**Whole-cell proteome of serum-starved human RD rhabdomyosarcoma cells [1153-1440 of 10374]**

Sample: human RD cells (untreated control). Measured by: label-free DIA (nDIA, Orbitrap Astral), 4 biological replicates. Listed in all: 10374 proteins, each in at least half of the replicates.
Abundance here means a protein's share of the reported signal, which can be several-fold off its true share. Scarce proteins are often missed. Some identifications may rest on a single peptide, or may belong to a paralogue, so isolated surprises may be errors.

rank	gene	name	share (%)
1153	FTSJ3	pre-rRNA 2'-O-ribose RNA methyltransferase FTSJ3	0.016
1154	GALNT2	Polypeptide N-acetylgalactosaminyltransferase 2	0.016
1155	UBA6	Ubiquitin-like modifier-activating enzyme 6	0.016
1156	MYCBP	c-Myc-binding protein	0.016
1157	VPS4B	Vacuolar protein sorting-associated protein 4B	0.016
1158	LRRC40	Leucine-rich repeat-containing protein 40	0.016
1159	NT5E	5'-nucleotidase	0.016
1160	SMARCC1	SWI/SNF complex subunit SMARCC1	0.016
1161	ATXN2L	Ataxin-2-like protein	0.016
1162	PPM1G	Protein phosphatase 1G	0.016
1163	SMNDC1	Survival of motor neuron-related-splicing factor 30	0.016
1164	PRPS2	Ribose-phosphate pyrophosphokinase 2	0.016
1165	FN1	Fibronectin	0.016
1166	ARL1	ADP-ribosylation factor-like protein 1	0.016
1167	ACTN2	Alpha-actinin-2	0.016
1168	MAP4K4	Mitogen-activated protein kinase kinase kinase kinase 4	0.016
1169	DUT	Deoxyuridine 5'-triphosphate nucleotidohydrolase, mitochondrial	0.016
1170	MOV10	Helicase MOV-10	0.016
1171	LSM3	U6 snRNA-associated Sm-like protein LSm3	0.016
1172	PRRC1	Protein PRRC1	0.016
1173	ESYT2	Extended synaptotagmin-2	0.016
1174	CPNE5	Copine-5	0.016
1175	PNN	Pinin	0.016
1176	UBQLN4	Ubiquilin-4	0.016
1177	LYPLA1	Acyl-protein thioesterase 1	0.016
1178	PPP1R12A	Protein phosphatase 1 regulatory subunit 12A	0.015
1179	RRM1	Ribonucleoside-diphosphate reductase large subunit	0.015
1180	GRWD1	Glutamate-rich WD repeat-containing protein 1	0.015
1181	MKI67	Proliferation marker protein Ki-67	0.015
1182	SMC4	Structural maintenance of chromosomes protein 4	0.015
1183	ATP6V0D1	V-type proton ATPase subunit d 1	0.015
1184	PHYHIP	Phytanoyl-CoA hydroxylase-interacting protein	0.015
1185	PRRC2C	Protein PRRC2C	0.015
1186	GSTM3	Glutathione S-transferase Mu 3	0.015
1187	CYP11B2	Cytochrome P450 11B2, mitochondrial	0.015
1188	GCN1	Stalled ribosome sensor GCN1	0.015
1189	EBNA1BP2	Probable rRNA-processing protein EBP2	0.015
1190	PES1	Pescadillo homolog	0.015
1191	BCAP31	B-cell receptor-associated protein 31	0.015
1192	MAGEA8	Melanoma-associated antigen 8	0.015
1193	ANXA7	Annexin A7	0.015
1194	COPS4	COP9 signalosome complex subunit 4	0.015
1195	CAV1	Caveolin-1	0.015
1196	DAZAP1	DAZ-associated protein 1	0.015
1197	STT3A	Dolichyl-diphosphooligosaccharide--protein glycosyltransferase subunit STT3A	0.015
1198	SNAP91	Clathrin coat assembly protein AP180	0.015
1199	DCPS	m7GpppX diphosphatase	0.015
1200	SEC24D	Protein transport protein Sec24D	0.015
1201	SEC23A	Protein transport protein Sec23A	0.015
1202	DRG1	Developmentally-regulated GTP-binding protein 1	0.015
1203	RAB18	Ras-related protein Rab-18	0.015
1204	COPS6	COP9 signalosome complex subunit 6	0.015
1205	HDGFL2	Hepatoma-derived growth factor-related protein 2	0.015
1206	SMARCB1	SWI/SNF-related matrix-associated actin-dependent regulator of chromatin subfamily B member 1	0.015
1207	SUCLG1	Succinate--CoA ligase [ADP/GDP-forming] subunit alpha, mitochondrial	0.015
1208	NSDHL	Sterol-4-alpha-carboxylate 3-dehydrogenase, decarboxylating	0.015
1209	FUBP3	Far upstream element-binding protein 3	0.015
1210	DNAJC7	DnaJ homolog subfamily C member 7	0.015
1211	DDX27	Probable ATP-dependent RNA helicase DDX27	0.015
1212	XPO5	Exportin-5	0.015
1213	CAP2	Adenylyl cyclase-associated protein 2	0.015
1214	STK24	Serine/threonine-protein kinase 24	0.015
1215	DNMT1	DNA (cytosine-5)-methyltransferase 1	0.015
1216	IKBIP	Inhibitor of nuclear factor kappa-B kinase-interacting protein	0.015
1217	PPP3R1	Calcineurin subunit B type 1	0.015
1218	SNRPC	U1 small nuclear ribonucleoprotein C	0.015
1219	EPHX1	Epoxide hydrolase 1	0.015
1220	ZNF326	DBIRD complex subunit ZNF326	0.015
1221	CYC1	Cytochrome c1, heme protein, mitochondrial	0.015
1222	UPF1	Regulator of nonsense transcripts 1	0.015
1223	TOP2B	DNA topoisomerase 2-beta	0.015
1224	ARL6IP5	PRA1 family protein 3	0.015
1225	HCFC1	Host cell factor 1	0.015
1226	HAT1	Histone acetyltransferase type B catalytic subunit	0.015
1227	CUL4A	Cullin-4A	0.015
1228	SMARCA4	SWI/SNF-related matrix-associated actin-dependent regulator of chromatin subfamily A member 4	0.015
1229	SRP68	Signal recognition particle subunit SRP68	0.015
1230	HNRNPUL2	Heterogeneous nuclear ribonucleoprotein U-like protein 2	0.015
1231	KTN1	Kinectin	0.015
1232	LARP1	La-related protein 1	0.015
1233	FKBP2	Peptidyl-prolyl cis-trans isomerase FKBP2	0.015
1234	CSDE1	Cold shock domain-containing protein E1	0.015
1235	CISD2	CDGSH iron-sulfur domain-containing protein 2	0.015
1236	PTK7	Inactive tyrosine-protein kinase 7	0.015
1237	PREP	Prolyl endopeptidase	0.015
1238	PEA15	Astrocytic phosphoprotein PEA-15	0.015
1239	ARF5	ADP-ribosylation factor 5	0.015
1240	SNRPF	Small nuclear ribonucleoprotein F	0.015
1241	ATAD3B	ATPase family AAA domain-containing protein 3B	0.015
1242	APEH	Acylamino-acid-releasing enzyme	0.015
1243	BAG3	BAG family molecular chaperone regulator 3	0.015
1244	SEC13	Protein SEC13 homolog	0.015
1245	DDX18	ATP-dependent RNA helicase DDX18	0.015
1246	ACTL6A	Actin-like protein 6A	0.015
1247	SUMF2	Inactive C-alpha-formylglycine-generating enzyme 2	0.015
1248	BPNT1	3'(2'),5'-bisphosphate nucleotidase 1	0.014
1249	IFIT2	Interferon-induced protein with tetratricopeptide repeats 2	0.014
1250	SDHA	Succinate dehydrogenase [ubiquinone] flavoprotein subunit, mitochondrial	0.014
1251	LAMTOR1	Ragulator complex protein LAMTOR1	0.014
1252	TBL1XR1	F-box-like/WD repeat-containing protein TBL1XR1	0.014
1253	FXR1	RNA-binding protein FXR1	0.014
1254	DARS2	Aspartate--tRNA ligase, mitochondrial	0.014
1255	AP3D1	AP-3 complex subunit delta-1	0.014
1256	SPCS2	Signal peptidase complex subunit 2	0.014
1257	IGF2BP2	Insulin-like growth factor 2 mRNA-binding protein 2	0.014
1258	PRPF40A	Pre-mRNA-processing factor 40 homolog A	0.014
1259	SERPINB6	Serpin B6	0.014
1260	TTC1	Tetratricopeptide repeat protein 1	0.014
1261	NDUFB10	NADH dehydrogenase [ubiquinone] 1 beta subcomplex subunit 10	0.014
1262	MTREX	Exosome RNA helicase MTR4	0.014
1263	KRT18	Keratin, type I cytoskeletal 18	0.014
1264	DYNC1I2	Cytoplasmic dynein 1 intermediate chain 2	0.014
1265	UBE2C	Ubiquitin-conjugating enzyme E2 C	0.014
1266	PPID	Peptidyl-prolyl cis-trans isomerase D	0.014
1267	DCTN1	Dynactin subunit 1	0.014
1268	AKAP12	A-kinase anchor protein 12	0.014
1269	MANF	Mesencephalic astrocyte-derived neurotrophic factor	0.014
1270	PDCD6	Programmed cell death protein 6	0.014
1271	AIP	AH receptor-interacting protein	0.014
1272	MTHFD1L	Monofunctional C1-tetrahydrofolate synthase, mitochondrial	0.014
1273	PRKAR1A	cAMP-dependent protein kinase type I-alpha regulatory subunit	0.014
1274	AMPD2	AMP deaminase 2	0.014
1275	BRIX1	Ribosome biogenesis protein BRX1 homolog	0.014
1276	VTA1	Vacuolar protein sorting-associated protein VTA1 homolog	0.014
1277	UBE2O	(E3-independent) E2 ubiquitin-conjugating enzyme	0.014
1278	NSUN2	RNA cytosine C(5)-methyltransferase NSUN2	0.014
1279	PPP5C	Serine/threonine-protein phosphatase 5	0.014
1280	DBNL	Drebrin-like protein	0.014
1281	NUP62	Nuclear pore glycoprotein p62	0.014
1282	CYP51A1	Lanosterol 14-alpha demethylase	0.014
1283	ATP6V1G1	V-type proton ATPase subunit G 1	0.014
1284	TECR	Very-long-chain enoyl-CoA reductase	0.014
1285	CYFIP2	Cytoplasmic FMR1-interacting protein 2	0.014
1286	MYDGF	Myeloid-derived growth factor	0.014
1287	CD63	CD63 antigen	0.014
1288	DNPEP	Aspartyl aminopeptidase	0.014
1289	B2M	Beta-2-microglobulin	0.014
1290	PSMG1	Proteasome assembly chaperone 1	0.014
1291	PRXL2A	Peroxiredoxin-like 2A	0.014
1292	TOR1AIP1	Torsin-1A-interacting protein 1	0.014
1293	RPL7L1	Ribosomal protein uL30-like	0.014
1294	LAMB1	Laminin subunit beta-1	0.014
1295	NDUFS1	NADH-ubiquinone oxidoreductase 75 kDa subunit, mitochondrial	0.014
1296	CAB39	Calcium-binding protein 39	0.014
1297	PSMF1	Proteasome inhibitor PI31 subunit	0.014
1298	MAGED2	Melanoma-associated antigen D2	0.014
1299	DLAT	Dihydrolipoyllysine-residue acetyltransferase component of pyruvate dehydrogenase complex, mitochondrial	0.014
1300	EDC4	Enhancer of mRNA-decapping protein 4	0.014
1301	SF3B6	Splicing factor 3B subunit 6	0.014
1302	DDAH1	N(G),N(G)-dimethylarginine dimethylaminohydrolase 1	0.014
1303	FLII	Protein flightless-1 homolog	0.014
1304	MGST3	Glutathione S-transferase 3, mitochondrial	0.014
1305	PYCR1	Pyrroline-5-carboxylate reductase 1, mitochondrial	0.014
1306	BOLA2	BolA-like protein 2	0.014
1307	ITGAE	Integrin alpha-E	0.014
1308	EIF1	Eukaryotic translation initiation factor 1	0.014
1309	MYADM	Myeloid-associated differentiation marker	0.014
1310	GRPEL1	GrpE protein homolog 1, mitochondrial	0.014
1311	GBF1	Golgi-specific brefeldin A-resistance guanine nucleotide exchange factor 1	0.014
1312	AGK	Acylglycerol kinase, mitochondrial	0.014
1313	SPTBN2	Spectrin beta chain, non-erythrocytic 2	0.014
1314	PPME1	Protein phosphatase methylesterase 1	0.014
1315	ALDH1B1	Aldehyde dehydrogenase X, mitochondrial	0.014
1316	NDUFA10	NADH dehydrogenase [ubiquinone] 1 alpha subcomplex subunit 10, mitochondrial	0.014
1317	PYHIN1	Pyrin and HIN domain-containing protein 1	0.014
1318	SLC25A1	Tricarboxylate transport protein, mitochondrial	0.014
1319	UBR4	E3 ubiquitin-protein ligase UBR4	0.014
1320	CCDC47	PAT complex subunit CCDC47	0.014
1321	SFXN3	Sideroflexin-3	0.014
1322	PI4KA	Phosphatidylinositol 4-kinase alpha	0.014
1323	SUPT4H1	Transcription elongation factor SPT4	0.014
1324	SMARCA5	SWI/SNF-related matrix-associated actin-dependent regulator of chromatin subfamily A member 5	0.014
1325	PPAT	Amidophosphoribosyltransferase	0.014
1326	BAZ1B	Tyrosine-protein kinase BAZ1B	0.014
1327	NSFL1C	NSFL1 cofactor p47	0.014
1328	CPSF3	Cleavage and polyadenylation specificity factor subunit 3	0.014
1329	DDX23	Probable ATP-dependent RNA helicase DDX23	0.014
1330	RRS1	Ribosome biogenesis regulatory protein homolog	0.013
1331	KPNA3	Importin subunit alpha-4	0.013
1332	DNAJA2	DnaJ homolog subfamily A member 2	0.013
1333	MYO1C	Unconventional myosin-Ic	0.013
1334	PRKAR2A	cAMP-dependent protein kinase type II-alpha regulatory subunit	0.013
1335	HEBP2	Heme-binding protein 2	0.013
1336	MARCKSL1	MARCKS-related protein	0.013
1337	ITPA	Inosine triphosphate pyrophosphatase	0.013
1338	NLN	Neurolysin, mitochondrial	0.013
1339	CKAP5	Cytoskeleton-associated protein 5	0.013
1340	RSU1	Ras suppressor protein 1	0.013
1341	PDCD10	Programmed cell death protein 10	0.013
1342	SNX9	Sorting nexin-9	0.013
1343	ARPC1A	Actin-related protein 2/3 complex subunit 1A	0.013
1344	PTGR1	Prostaglandin reductase 1	0.013
1345	ABHD10	Palmitoyl-protein thioesterase ABHD10, mitochondrial	0.013
1346	EIF4EBP1	Eukaryotic translation initiation factor 4E-binding protein 1	0.013
1347	PPM1F	Protein phosphatase 1F	0.013
1348	SART3	Spliceosome associated factor 3, U4/U6 recycling protein	0.013
1349	ECPAS	Proteasome adapter and scaffold protein ECM29	0.013
1350	NELFB	Negative elongation factor B	0.013
1351	ELAC2	Zinc phosphodiesterase ELAC protein 2	0.013
1352	NUDT5	ADP-sugar pyrophosphatase	0.013
1353	PPP1CC	Serine/threonine-protein phosphatase PP1-gamma catalytic subunit	0.013
1354	ACADVL	Very long-chain specific acyl-CoA dehydrogenase, mitochondrial	0.013
1355	TFAM	Transcription factor A, mitochondrial	0.013
1356	MAD2L1	Mitotic spindle assembly checkpoint protein MAD2A	0.013
1357	ARF6	ADP-ribosylation factor 6	0.013
1358	PYGL	Glycogen phosphorylase, liver form	0.013
1359	CNP	2',3'-cyclic-nucleotide 3'-phosphodiesterase	0.013
1360	IMP3	U3 small nucleolar ribonucleoprotein protein IMP3	0.013
1361	NT5C2	Cytosolic purine 5'-nucleotidase	0.013
1362	PRPS1	Ribose-phosphate pyrophosphokinase 1	0.013
1363	CPSF7	Cleavage and polyadenylation specificity factor subunit 7	0.013
1364	ATP1B1	Sodium/potassium-transporting ATPase subunit beta-1	0.013
1365	COL12A1	Collagen alpha-1(XII) chain	0.013
1366	FAH	Fumarylacetoacetase	0.013
1367	ACIN1	Apoptotic chromatin condensation inducer in the nucleus	0.013
1368	UFC1	Ubiquitin-fold modifier-conjugating enzyme 1	0.013
1369	ATP5MK	ATP synthase F(0) complex subunit k, mitochondrial	0.013
1370	VBP1	Prefoldin subunit 3	0.013
1371	MTA2	Metastasis-associated protein MTA2	0.013
1372	MRPS23	Small ribosomal subunit protein mS23	0.013
1373	PPP3CB	Serine/threonine-protein phosphatase 2B catalytic subunit beta isoform	0.013
1374	TMOD3	Tropomodulin-3	0.013
1375	MRPL11	Large ribosomal subunit protein uL11m	0.013
1376	BTF3	Transcription factor BTF3	0.013
1377	EIF2B1	Translation initiation factor eIF2B subunit alpha	0.013
1378	IFIT5	Interferon-induced protein with tetratricopeptide repeats 5	0.013
1379	YES1	Tyrosine-protein kinase Yes	0.013
1380	DTD1	D-aminoacyl-tRNA deacylase 1	0.013
1381	REXO2	Oligoribonuclease, mitochondrial	0.013
1382	PQBP1	Polyglutamine-binding protein 1	0.013
1383	COMT	Catechol O-methyltransferase	0.013
1384	CDK2	Cyclin-dependent kinase 2	0.013
1385	FIP1L1	Pre-mRNA 3'-end-processing factor FIP1	0.013
1386	SAE1	SUMO-activating enzyme subunit 1	0.013
1387	NPLOC4	Nuclear protein localization protein 4 homolog	0.013
1388	DHCR7	7-dehydrocholesterol reductase	0.013
1389	ATL3	Atlastin-3	0.013
1390	SCCPDH	Saccharopine dehydrogenase-like oxidoreductase	0.013
1391	CSTF2	Cleavage stimulation factor subunit 2	0.013
1392	HPCAL1	Hippocalcin-like protein 1	0.013
1393	CAMK2D	Calcium/calmodulin-dependent protein kinase type II subunit delta	0.013
1394	CXorf49	Uncharacterized protein CXorf49	0.013
1395	GORASP2	Golgi reassembly-stacking protein 2	0.013
1396	PTBP2	Polypyrimidine tract-binding protein 2	0.013
1397	PMPCA	Mitochondrial-processing peptidase subunit alpha	0.013
1398	RPRD1B	Regulation of nuclear pre-mRNA domain-containing protein 1B	0.013
1399	BAG2	BAG family molecular chaperone regulator 2	0.013
1400	PPA2	Inorganic pyrophosphatase 2, mitochondrial	0.013
1401	HDAC2	Histone deacetylase 2	0.013
1402	RFC4	Replication factor C subunit 4	0.013
1403	TMED7	Transmembrane emp24 domain-containing protein 7	0.013
1404	CD99	CD99 antigen	0.013
1405	MPDU1	Mannose-P-dolichol utilization defect 1 protein	0.013
1406	ZRANB2	Zinc finger Ran-binding domain-containing protein 2	0.013
1407	PRPF4	U4/U6 small nuclear ribonucleoprotein Prp4	0.012
1408	CHORDC1	Cysteine and histidine-rich domain-containing protein 1	0.012
1409	TRA2A	Transformer-2 protein homolog alpha	0.012
1410	MRPS34	Small ribosomal subunit protein mS34	0.012
1411	USP10	Ubiquitin carboxyl-terminal hydrolase 10	0.012
1412	MSH2	DNA mismatch repair protein Msh2	0.012
1413	MRPL14	Large ribosomal subunit protein uL14m	0.012
1414	BOP1	Ribosome biogenesis protein BOP1	0.012
1415	AAAS	Aladin	0.012
1416	ERLIN1	Erlin-1	0.012
1417	DYSF	Dysferlin	0.012
1418	HSPBP1	Hsp70-binding protein 1	0.012
1419	NCKAP1	Nck-associated protein 1	0.012
1420	PDLIM5	PDZ and LIM domain protein 5	0.012
1421	ISYNA1	Inositol-3-phosphate synthase 1	0.012
1422	SRP54	Signal recognition particle subunit SRP54	0.012
1423	SMU1	WD40 repeat-containing protein SMU1	0.012
1424	LETM1	Mitochondrial proton/calcium exchanger protein	0.012
1425	LBR	Delta(14)-sterol reductase LBR	0.012
1426	GFUS	GDP-L-fucose synthase	0.012
1427	SAFB	Scaffold attachment factor B1	0.012
1428	LGALS3	Galectin-3	0.012
1429	IFITM3	Interferon-induced transmembrane protein 3	0.012
1430	SPATS2L	SPATS2-like protein	0.012
1431	GGCT	Gamma-glutamylcyclotransferase	0.012
1432	RBM4B	RNA-binding protein 4B	0.012
1433	PMVK	Phosphomevalonate kinase	0.012
1434	SF3A2	Splicing factor 3A subunit 2	0.012
1435	PGM1	Phosphoglucomutase-1	0.012
1436	TPD52	Tumor protein D52	0.012
1437	ECI1	Enoyl-CoA delta isomerase 1, mitochondrial	0.012
1438	CSTF2T	Cleavage stimulation factor subunit 2 tau variant	0.012
1439	AASDHPPT	L-aminoadipate-semialdehyde dehydrogenase-phosphopantetheinyl transferase	0.012
1440	P3H1	Prolyl 3-hydroxylase 1	0.012